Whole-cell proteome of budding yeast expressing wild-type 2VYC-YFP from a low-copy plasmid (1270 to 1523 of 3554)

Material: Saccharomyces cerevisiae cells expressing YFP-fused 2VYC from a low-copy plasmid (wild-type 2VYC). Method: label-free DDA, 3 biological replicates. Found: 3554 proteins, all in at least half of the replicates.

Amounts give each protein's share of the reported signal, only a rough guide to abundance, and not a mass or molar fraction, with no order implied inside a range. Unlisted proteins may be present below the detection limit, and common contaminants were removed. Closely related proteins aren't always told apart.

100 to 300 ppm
AAT1 (Aspartate aminotransferase, mitochondrial); ADE8 (Phosphoribosylglycinamide formyltransferase); AIM17 (Probable oxidoreductase AIM17); AIM21 (Altered inheritance of mitochondria protein 21); AIM41 (Altered inheritance of mitochondria protein 41, mitochondrial); ANP1 (Mannan polymerase II complex ANP1 subunit); ATF2 (Alcohol O-acetyltransferase 2); BNA3 (Probable kynurenine--oxoglutarate transaminase BNA3); BOS1 (Protein transport protein BOS1); BRR2 (Pre-mRNA-splicing helicase BRR2); BZZ1 (Protein BZZ1); CAB2 (Phosphopantothenate--cysteine ligase CAB2); CCR4 (CCR4-Not complex 3'-5'-exoribonuclease subunit Ccr4); CDC24 (Cell division control protein 24).
CMS1 (Protein CMS1); CNB1 (Calcineurin subunit B); CSL4 (Exosome complex component CSL4); CUE1 (Coupling of ubiquitin conjugation to ER degradation protein 1); DDI1 (DNA damage-inducible protein 1); DLD1 (D-lactate dehydrogenase [cytochrome] 1, mitochondrial); DOM34 (Protein DOM34); ECM1 (Shuttling pre-60S factor ECM1); ELP2 (Elongator complex protein 2); EMP24 (Endosomal protein P24B); ERG12 (Mevalonate kinase); ERV46 (ER-derived vesicles protein ERV46); ESC1 (Silent chromatin protein ESC1); FUN30 (ATP-dependent helicase FUN30).
GIM3 (Prefoldin subunit 4); GSH1 (Glutamate--cysteine ligase); GYP5 (GTPase-activating protein GYP5); HIS6 (1-(5-phosphoribosyl)-5-[(5-phosphoribosylamino)methylideneamino] imidazole-4-carboxamide isomerase); HOG1 (Mitogen-activated protein kinase HOG1); HPM1 (Histidine protein methyltransferase 1); HSE1 (Class E vacuolar protein-sorting machinery protein HSE1); HSL1 (Probable serine/threonine-protein kinase HSL1); IML2 (Inclusion body clearance protein IML2); KRE2 (Glycolipid 2-alpha-mannosyltransferase); KRR1 (KRR1 small subunit processome component); KTR3 (Probable mannosyltransferase KTR3); LCB1 (Serine palmitoyltransferase 1); LSB5 (LAS seventeen-binding protein 5).
MAD1 (Spindle assembly checkpoint component MAD1); MAK21 (Ribosome biogenesis protein MAK21); MCX1 (ATP-dependent clpX-like chaperone, mitochondrial); MDG1 (Signal transduction protein MDG1); MRH1 (Protein MRH1); MSS116 (ATP-dependent RNA helicase MSS116, mitochondrial); MSS51 (Protein MSS51, mitochondrial); MVP1 (Sorting nexin MVP1); NAT5 (N-alpha-acetyltransferase NAT5); NHP6A (Non-histone chromosomal protein 6A); NIC96 (Nucleoporin NIC96); NRD1 (Protein NRD1); NUP157 (Nucleoporin NUP157); NUP188 (Nucleoporin NUP188).
OSH2 (Oxysterol-binding protein homolog 2); OSM1 (Fumarate reductase 2); PBP1 (PAB1-binding protein 1); PBS2 (MAP kinase kinase PBS2); PDR17 (Phosphatidylinositol transfer protein PDR17); PEX14 (Peroxisomal membrane protein PEX14); PHO85 (Cyclin-dependent protein kinase PHO85); PIN3 ([PSI+] inducibility protein 3); PLP2 (Phosducin-like protein 2); PMT1 (Dolichyl-phosphate-mannose--protein mannosyltransferase 1); PNP1 (Purine nucleoside phosphorylase); POL1 (DNA polymerase alpha catalytic subunit A); PRE1 (Proteasome subunit beta type-4); PRM15 (Phosphoribomutase).
PTH2 (Peptidyl-tRNA hydrolase 2); RCL1 (rRNA processing protein RCL1); REG1 (Resistance to glucose repression protein 1); RET3 (Coatomer subunit zeta); RIB1 (GTP cyclohydrolase-2); RKM1 (Ribosomal lysine N-methyltransferase 1); RPL36A (Large ribosomal subunit protein eL36A); RPL39 (Large ribosomal subunit protein eL39); RPL9B (Large ribosomal subunit protein uL6B); RRP1 (Ribosomal RNA-processing protein 1); RTT106 (Histone chaperone RTT106); RUP1 (UBA domain-containing protein RUP1); SCD6 (Protein SCD6); SEC3 (Exocyst complex component SEC3).
SFA1 (S-(hydroxymethyl)glutathione dehydrogenase); SGM1 (Protein SGM1); SHE3 (SWI5-dependent HO expression protein 3); SLX9 (Ribosome biogenesis protein SLX9); SMC3 (Structural maintenance of chromosomes protein 3); SML1 (Ribonucleotide reductase inhibitor protein SML1); SNF7 (Vacuolar-sorting protein SNF7); SOL2 (6-phosphogluconolactonase-like protein 2); SPC3 (Signal peptidase complex subunit 3); SRB2 (Mediator of RNA polymerase II transcription subunit 20); SRP72 (Signal recognition particle subunit SRP72); SSB2 (Ribosome-associated molecular chaperone SSB2); STE24 (CAAX prenyl protease 1); SYT1 (Arf guanine nucleotide exchange factor SYT1).
TDA10 (Probable ATP-dependent kinase TDA10); TFG2 (Transcription initiation factor IIF subunit beta); TIM13 (Mitochondrial import inner membrane translocase subunit TIM13); TRS31 (Trafficking protein particle complex subunit 31); UBP1 (Ubiquitin carboxyl-terminal hydrolase 1); UTP14 (U3 small nucleolar RNA-associated protein 14); UTP8 (U3 small nucleolar RNA-associated protein 8); YCF1 (Metal resistance protein YCF1); YDL086W (Putative carboxymethylenebutenolidase); YGL039W (Putative uncharacterized oxidoreductase YGL039W); YGR210C (Uncharacterized GTP-binding protein YGR210C); YIR035C (Uncharacterized oxidoreductase YIR035C); YJR096W (Uncharacterized oxidoreductase YJR096W); YLH47 (LETM1 domain-containing protein YLH47, mitochondrial).
YLR361C-A (Uncharacterized protein YLR361C-A); YMC1 (Mitochondrial glycine transporter YMC1); YME2 (Mitochondrial escape protein 2); YML6 (Large ribosomal subunit protein uL4m); YRA2 (RNA annealing protein YRA2); ZNG1 (Zinc-regulated GTPase metalloprotein activator 1).

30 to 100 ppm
ADP1 (Probable ATP-dependent permease); ALB1 (Ribosome biogenesis protein ALB1); ALT2 (Inactive alanine aminotransferase); ARF1 (ADP-ribosylation factor 1); ARG8 (Acetylornithine aminotransferase, mitochondrial); ATP16 (ATP synthase subunit delta, mitochondrial); ATP17 (ATP synthase subunit f, mitochondrial); AVL9 (Late secretory pathway protein AVL9); BET4 (Geranylgeranyl transferase type-2 subunit alpha); BRE1 (E3 ubiquitin-protein ligase BRE1); CBP3 (Protein CBP3, mitochondrial); CCC1 (Protein CCC1); CDC9 (DNA ligase 1).
CGI121 (EKC/KEOPS complex subunit CGI121); CIS3 (Cell wall mannoprotein CIS3); CKB1 (Casein kinase II subunit beta); COG3 (Conserved oligomeric Golgi complex subunit 3); COG7 (Conserved oligomeric Golgi complex subunit 7); COG8 (Conserved oligomeric Golgi complex subunit 8); COQ6 (Ubiquinone biosynthesis monooxygenase COQ6, mitochondrial); COX5B (Cytochrome c oxidase subunit 5B, mitochondrial); COY1 (Protein CASP); CYR1 (Adenylate cyclase); DDP1 (Diphosphoinositol polyphosphate phosphohydrolase DDP1); DIM1 (Dimethyladenosine transferase); DPB4 (DNA polymerase epsilon subunit D).
DPH2 (2-(3-amino-3-carboxypropyl)histidine synthase subunit 2); DSD1 (D-serine dehydratase); DUT1 (Deoxyuridine 5'-triphosphate nucleotidohydrolase); DYN2 (Dynein light chain 1, cytoplasmic); ECM32 (Putative ATP-dependent RNA helicase ECM32); EFR3 (Protein EFR3); ENT2 (Epsin-2); EXO84 (Exocyst complex component EXO84); FIS1 (Mitochondrial fission 1 protein); FKS3 (1,3-beta-glucan synthase component FKS3); GCD14 (tRNA (adenine(58)-N(1))-methyltransferase catalytic subunit TRM61); GCN3 (Translation initiation factor eIF2B subunit alpha); GIP3 (GLC7-interacting protein 3).
GPI16 (GPI transamidase component GPI16); GYL1 (Probable GTPase-activating protein GYL1); HAT1 (Histone acetyltransferase type B catalytic subunit); HAT2 (Histone acetyltransferase type B subunit 2); HCA4 (ATP-dependent RNA helicase HCA4); HSM3 (DNA mismatch repair protein HSM3); HSP42 (Heat shock protein 42); INH1 (F(1)-ATPase inhibitor IF(1), mitochondrial); KAP114 (Importin subunit beta-5); LCB2 (Serine palmitoyltransferase 2); LEC1 (PX domain-containing protein LEC1); LEO1 (RNA polymerase-associated protein LEO1); LSB3 (LAS seventeen-binding protein 3).
MAM33 (Mitochondrial acidic protein MAM33); MET10 (Sulfite reductase [NADPH] flavoprotein component); MET12 (Methylenetetrahydrofolate reductase 1); MIA40 (Mitochondrial intermembrane space import and assembly protein 40); MLP2 (Protein MLP2); MMS2 (Ubiquitin-conjugating enzyme variant MMS2); MOG1 (Nuclear import protein MOG1); MRP51 (Small ribosomal subunit protein bS1m); MSC6 (Meiotic sister-chromatid recombination protein 6, mitochondrial); MSH2 (DNA mismatch repair protein MSH2); MSH5 (MutS protein homolog 5); MSK1 (Lysine--tRNA ligase, mitochondrial); MSN5 (Protein MSN5).
MYO3 (Myosin-3); NAB6 (RNA-binding protein NAB6); NDI1 (Rotenone-insensitive NADH-ubiquinone oxidoreductase, mitochondrial); NNR2 (ATP-dependent (S)-NAD(P)H-hydrate dehydratase); NNT1 (Protein N-terminal and lysine N-methyltransferase EFM7); OSH7 (Oxysterol-binding protein homolog 7); OST3 (Dolichyl-diphosphooligosaccharide--protein glycosyltransferase subunit 3); PAN3 (PAN2-PAN3 deadenylation complex subunit PAN3); PBY1 (Probable tubulin--tyrosine ligase PBY1); PGA2 (Processing of GAS1 and ALP protein 2); PMT2 (Dolichyl-phosphate-mannose--protein mannosyltransferase 2); PMU1 (Probable phosphoglycerate mutase PMU1); POL12 (DNA polymerase alpha subunit B).
PPH22 (Serine/threonine-protein phosphatase PP2A-2 catalytic subunit); PSG1 (PMA1 stabilization in the Golgi protein 1); PTC5 ([Pyruvate dehydrogenase [acetyl-transferring]]-phosphatase 1, mitochondrial); PWP2 (Periodic tryptophan protein 2); RAD27 (Flap endonuclease 1); RAI1 (Decapping nuclease RAI1); RAS1 (Ras-like protein 1); RAT1 (5'-3' exoribonuclease 2); REB1 (DNA-binding protein REB1); REE1 (Regulation of enolase protein 1); REP1 (Partitioning protein REP1); RFC1 (Replication factor C subunit 1); RPB5 (DNA-directed RNA polymerases I, II, and III subunit RPABC1).
RPB7 (DNA-directed RNA polymerase II subunit RPB7); RPC17 (DNA-directed RNA polymerase III subunit RPC9); RPC37 (DNA-directed RNA polymerase III subunit RPC5); RPL31B (Large ribosomal subunit protein eL31B); RPL42A (Large ribosomal subunit protein eL42A); RPS9A (Small ribosomal subunit protein uS4A); RQC2 (Ribosome quality control complex subunit 2); RRP45 (Exosome complex component RRP45); RRP9 (Ribosomal RNA-processing protein 9); RSC58 (Chromatin structure-remodeling complex protein RSC58); RSM23 (Small ribosomal subunit protein mS29); RSM7 (Small ribosomal subunit protein uS7m); RSR1 (Ras-related protein RSR1).
RTC3 (Restriction of telomere capping protein 3); RTF1 (RNA polymerase-associated protein RTF1); RTG2 (Retrograde regulation protein 2); RTT102 (Regulator of Ty1 transposition protein 102); RUD3 (GRIP domain-containing protein RUD3); SDS23 (Protein SDS23); SEC1 (Protein transport protein SEC1); SEC62 (Translocation protein SEC62); SEG1 (Eisosome protein SEG1); SER3 (D-3-phosphoglycerate dehydrogenase 1); SFT1 (Protein transport protein SFT1); SGT1 (Protein SGT1); SLC1 (1-acyl-sn-glycerol-3-phosphate acyltransferase).
SMC1 (Structural maintenance of chromosomes protein 1); SPB1 (27S pre-rRNA (guanosine(2922)-2'-O)-methyltransferase); SSB1 (Ribosome-associated molecular chaperone SSB1); STT4 (Phosphatidylinositol 4-kinase STT4); STU2 (Protein STU2); SUB1 (RNA polymerase II transcriptional coactivator SUB1); TFA2 (Transcription initiation factor IIE subunit beta); TFS1 (Carboxypeptidase Y inhibitor); TMA46 (Translation machinery-associated protein 46); TOP1 (DNA topoisomerase 1); TRM44 (tRNA (uracil-O(2)-)-methyltransferase); TRM5 (tRNA (guanine(37)-N(1))-methyltransferase); TUB3 (Tubulin alpha-3 chain).
UTP7 (U3 small nucleolar RNA-associated protein 7); VAC14 (Vacuole morphology and inheritance protein 14); YER134C (Putative magnesium-dependent phosphatase YER134C); YGL041W-A (Uncharacterized protein YGL041W-A, mitochondrial); YMR124W (Uncharacterized protein YMR124W); YOR283W (Broad-specificity phosphatase YOR283W).